# GPI – Glucose-6-phosphate isomerase, Equus caballus

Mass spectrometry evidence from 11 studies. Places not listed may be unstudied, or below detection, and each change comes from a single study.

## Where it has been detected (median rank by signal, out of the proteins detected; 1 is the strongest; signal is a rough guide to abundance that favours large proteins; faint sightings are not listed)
- right ventricle  #51 of 4600 (1 study)
- right atrium  #48 of 3900 (2 studies, 36 to 61)
- left ventricle  #64 of 3600 (2 studies, 62 to 66)
- left atrium  #63 of 3100 (3 studies, 42 to 90)
- yolk sac fluid  #72 of 660 (1 study)
- myofibroblasts  #160 of 3200 (1 study)
- seminal plasma  #77 of 550 (1 study)
- sperm  #52 of 190 (2 studies, 47 to 58)
- articular cartilage  #290 of 3000 (1 study)
- common digital extensor tendon  #410 of 3800 (1 study)
- deep digital flexor tendon  #420 of 3900 (1 study)
- endometrium  #350 of 2000 (1 study)
- superficial digital flexor tendon  #520 of 4600 (1 study)

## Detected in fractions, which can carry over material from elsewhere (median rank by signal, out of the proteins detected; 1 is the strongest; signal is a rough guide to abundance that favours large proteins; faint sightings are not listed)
- myofibroblasts, culture medium  #120 of 610 (1 study)
- co-culture, culture medium  #140 of 600 (1 study)